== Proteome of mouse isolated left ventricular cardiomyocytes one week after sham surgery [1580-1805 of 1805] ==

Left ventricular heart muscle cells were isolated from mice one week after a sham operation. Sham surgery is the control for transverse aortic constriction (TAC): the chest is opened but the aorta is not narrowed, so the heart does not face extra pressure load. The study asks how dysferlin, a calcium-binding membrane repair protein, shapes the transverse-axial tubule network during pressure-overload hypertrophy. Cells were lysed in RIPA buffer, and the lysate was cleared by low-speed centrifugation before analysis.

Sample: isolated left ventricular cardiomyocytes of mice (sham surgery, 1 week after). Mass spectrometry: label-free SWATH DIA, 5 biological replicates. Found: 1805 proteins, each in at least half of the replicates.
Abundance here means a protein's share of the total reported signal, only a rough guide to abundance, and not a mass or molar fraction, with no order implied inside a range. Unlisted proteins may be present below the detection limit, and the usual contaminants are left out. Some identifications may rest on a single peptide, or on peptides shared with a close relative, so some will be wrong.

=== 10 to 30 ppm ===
Actr2
Arhgap1
Cpne1
Cul2
Cyb5b
Ddx19b
Dynlrb1
Eftud2
Flii
Gm10358
Lman1
Nit1
Nudt6
Psmg1
Pts
Rpl35
Rragc
Slc25a35
Sorbs1
Trnt1

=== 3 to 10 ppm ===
Aars1
Abat
Abcd1
Abhd10
Actr1b
Ahnak2
Aimp2
Akap12
Akr1e2
Ampd3
Ap1m1
Ap3d1
Armc1
Atox1
Atp6v1h
Atxn10
Babam2
Brox
Calu
Cbx3
Ccdc47
Ccdc51
Cdh2
Chchd6
Chordc1
Clptm1
Comtd1
Cops2
Copz1
Coro1c
Cpped1
Ctsc
Cul3
Cutc
Dctn4
Ddx17
Dhrs1
Dlg1
Dnajc3
Dtd1
Dym
Dynlt1a
Eea1
Eif2a
Eif6
Esam
Fam210a
Fam234a
Fam49b
Fasn
Fbp2
Fga
Fhl3
Fhod3
Filip1
Fkbp8
Flad1
Foxred1
Ghitm
Gm20498
Gm43302
Gna11
Gnaq
Gnpda1
Gsk3a
Gspt1
Gss
Gyg
H1-1
H3f3a
Hint1
Homer2
Hspbp1
Hyou1
Igf2r
Iigp1
Ilvbl
Immp2l
Itga6
Itpa
Khsrp
Lamp2
Lancl2
Lgals3
Lgals9
Lgalsl
Lpgat1
Lrrc10
Lrrc39
Map1a
Mapkapk2
March5
Mboat7
Mcu
Mesd
Mff
Mmab
Mob1b
Mpv17
Mri1
Mrpl19
Mrpl2
Mrpl22
Mrpl3
Mrpl44
Mrpl55
Mrpl58
Mrps24
Mrps31
mt-Nd3
Mtfr1l
Mtg1
Mtnd4l
Myg1
Myl7
Myo18b
Nans
Ncstn
Ndufaf6
Nhlrc2
Nop56
Nop58
Nrbp1
Nt5c
Nt5c3b
Nucb1
Nudc
Osbpl9
Pcbd2
Pcyt1a
Pcyt2
Pdcl3
Plin5
Pon2
Ppm1k
Prkab2
Prmt5
Prorsd1
Prpf8
Psma5
Qki
Rab3ip
Rabggtb
Rap1a
Rap1b
Rasip1
Rbm3
Rnf114
Rpl38
Rps17
Rps26
Rps6ka3
Scamp2
Sec13
Sec63
Sept11
Sept8
Setd7
Sf3b1
Sgpl1
Sirt4
Slc25a32
Slc35f6
Smpd1
Smyd2
Sord
Sri
Srp72
Surf4
Tfg
Them4
Thtpa
Tm9sf4
Tmem109
Tmem160
Tmpo
Tom1l2
Trabd
Trim54
Trmu
Ttc19
Ttn
Txndc5
Uba2
Ubap2l
Ube2d1
Ube2g1
Ubxn1
Uchl1
Uck1
Ufc1
Vkorc1
Vkorc1l1
Vps29
Wdr45b
Wipi1

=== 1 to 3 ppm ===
Abcf2
Ap4s1
Arpc1b
Dbi
Hnrnpab
Klc1
Kpna4
Ppp1cc
Rufy1
Wdr77